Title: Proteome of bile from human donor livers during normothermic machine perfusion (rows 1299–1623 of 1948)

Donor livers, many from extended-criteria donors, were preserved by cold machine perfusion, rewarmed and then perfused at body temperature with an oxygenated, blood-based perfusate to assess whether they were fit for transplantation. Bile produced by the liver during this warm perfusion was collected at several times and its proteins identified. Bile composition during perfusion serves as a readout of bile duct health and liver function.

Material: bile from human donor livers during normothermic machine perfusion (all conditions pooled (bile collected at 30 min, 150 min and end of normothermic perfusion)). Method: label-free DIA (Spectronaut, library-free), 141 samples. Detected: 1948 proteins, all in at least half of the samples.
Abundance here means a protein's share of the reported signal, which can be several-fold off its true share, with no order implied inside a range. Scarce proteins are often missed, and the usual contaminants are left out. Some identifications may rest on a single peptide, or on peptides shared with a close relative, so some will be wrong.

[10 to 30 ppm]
* A1CF
* ACACA
* ACADS
* ACADSB
* ACOT13
* ACTR1A
* ADAM10
* ADD1
* ADI1
* ADSL
* AIMP2
* ALDH1B1
* AMPD2
* ANO6
* API5
* ARL1
* ARPC5L
* ASGR1
* ATP5PO
* ATP6V1B2
* ATP6V1H
* B4GALT1
* BAIAP2
* BAX
* BCHE
* BTD
* CA9
* CALD1
* CAMK2D
* CAPG
* CARHSP1
* CASK
* CCDC25
* CCS
* CD5L
* CES2
* CFD
* CFHR2
* CHMP2A
* COASY
* COL6A1
* COPG2
* COPS3
* CORO1A
* COX7A2
* CRHBP
* CRIP2
* CSNK2A1/CSNK2A3
* CTSA
* CTSG
* CTTN
* CYC1
* CYP4F2
* CYSTM1
* DCPS
* DCTN1
* DCTN3
* DDI2
* DDX6
* DHX15
* DLD
* DNAJA2
* DSG2
* DUSP23
* DUSP3
* ECHS1
* EFHD2
* EIF3A
* EIF3E
* EIF3H
* EIF3L
* EIF4A3
* EIF5B
* ELAVL1
* EML2
* ENPP2
* EPB41L2
* EPHB4
* ERAP1
* ERLIN2
* ERP29
* ERP44
* ESYT1
* F10
* FARSB
* FBLN5
* FCSK
* FGGY
* FGL2
* FHL1
* FLRT3
* GALNT1
* GALNT2
* GALT
* GART
* GCLM
* GCN1
* GLRX
* GLRX3
* GMPR
* GNAQ
* GNPNAT1
* GNS
* GPS1
* GSTM1
* HACD3
* HADH
* HARS1
* HIBCH
* HKDC1
* HMGB1
* HMGCS1
* HNRNPAB
* HNRNPDL
* HNRNPH3
* HPR
* HSD17B12
* HSD17B2
* HSPA13
* HSPG2
* HSPH1
* HTATIP2
* HUWE1
* HYOU1
* ICAM1
* IDE
* IGHD
* IGHV3-13
* IGHV4-28
* IGKV1-17
* IGKV1-39/IGKV1D-39
* IGKV1-5
* IGKV2-28/IGKV2D-28
* IGKV2-30
* IGLV3-10
* IGLV9-49
* ILF3
* IPO5
* IPO7
* IPO9
* IST1
* IVD
* KARS1
* KCTD3
* KIF5B
* KTN1
* LAMC2
* LAMP1
* LARS1
* LCAT
* LDLR
* LEPR
* LITAF
* LRRC59
* LYN
* LYPLA1
* LYVE1
* MACF1
* MAN2A1
* MAP2K1
* MAPK3
* MASP1
* MATN2
* MCU
* METAP2
* MOGS
* MPI
* MRC1
* MT-ATP6
* MT2A
* MTAP
* MTARC2
* MTCH2
* MUC2
* MVK
* MYO18A
* MYO1A
* MYOF
* NAGK
* NAP1L4
* NCKAP1
* NDUFS1
* NDUFS3
* NDUFV1
* NME3
* NOP58
* NRP1
* NUDC
* NUDT16
* NUMA1
* OGDH
* PAFAH1B2
* PAFAH1B3
* PALS2
* PARP1
* PARVB
* PCCA
* PDGFD
* PDHA1
* PDLIM5
* PDXK
* PDZK1IP1
* PFAS
* PFKM
* PFKP
* PI4KA
* PICALM
* PIPOX
* PLOD1
* PLSCR1
* PLXDC2
* PLXNB1
* PLXNB2
* PMFBP1
* POR
* PPM1A
* PPME1
* PREP
* PRKDC
* PRMT5
* PROC
* PROM1
* PRPF19
* PSMB10
* PSMC3
* PSMC4
* PSMC6
* PSMD14
* PSMD9
* PSMG2
* PTBP1
* PURA
* PXDN
* RAB27B
* RAP2C
* RARS1
* RBBP4
* RBKS
* RBP1
* RCC2
* RNF123
* RPA1
* RPL13
* RPL24
* RPL3
* RPL38
* RPL4
* RPL6
* RPL7
* RPS11
* RPS14
* RPS17
* RPS27L
* RPS28
* RPS5
* RPS8
* RRAS2
* RTRAF
* S100A9
* SAMHD1
* SARDH
* SCAMP2
* SCARB1
* SCFD1
* SDCBP2
* SDHB
* SEC11A
* SEC23B
* SEC24C
* SEMA4B
* SEPTIN8
* SERPINB9
* SF3B3
* SH3BGRL2
* SH3BGRL3
* SHBG
* SHPK
* SIL1
* SLC23A1
* SLC25A1
* SLC25A11
* SLC25A13
* SLC25A24
* SLC44A2
* SLC46A1
* SLC4A4
* SMC1A
* SNRNP200
* SNX18
* SPON1
* SQOR
* SRPRA
* SRSF6
* STAT1
* STAT3
* STAT6
* STXBP2
* SULT1E1
* SURF4
* TAOK3
* THOP1
* TMBIM1
* TMEM205
* TMEM33
* TOLLIP
* TPP2
* TRIM25
* TTPA
* TUFM
* TWF2
* TXNDC5
* UBA5
* UFL1
* UPF1
* UQCRC2
* UQCRFS1
* USP8
* USP9X
* VARS1
* VASP
* VAV2
* VPS26A
* VPS4B
* YARS1
* ZC3HAV1